== RFC1 (Replication factor C subunit 1) in Gallus gallus ==

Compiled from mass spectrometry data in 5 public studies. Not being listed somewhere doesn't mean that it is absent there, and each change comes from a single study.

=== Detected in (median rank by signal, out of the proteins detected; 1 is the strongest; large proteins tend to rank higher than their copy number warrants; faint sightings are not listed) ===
bursa of Fabricius (Gallus gallus with Reticuloendotheliosis virus)  rank 230 of 5600 (1 study)
DT40 cells  rank 1400 of 5100 (2 studies, 1400 to 1500)
midbrain  rank 2200 of 5800 (1 study)

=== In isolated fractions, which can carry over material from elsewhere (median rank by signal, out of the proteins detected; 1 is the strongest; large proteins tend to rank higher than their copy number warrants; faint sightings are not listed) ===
DT40 cells, chromatin  rank 360 of 4200 (1 study)

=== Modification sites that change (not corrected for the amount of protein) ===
S365 phosphorylation (F1NEP9): chicken embryos (blastoderm) | 4 h incubation at 37.8 °C vs diapause | 3.1-fold higher (n=3)
S71 phosphorylation (F1NEP9): chicken embryos (blastoderm) | diapause (cold storage at 16 °C for about a week) vs fresh | 1.6-fold lower (n=3)
S71 phosphorylation (F1NEP9): chicken embryos (blastoderm) | 4 h incubation at 37.8 °C vs diapause | 2.1-fold higher (n=3)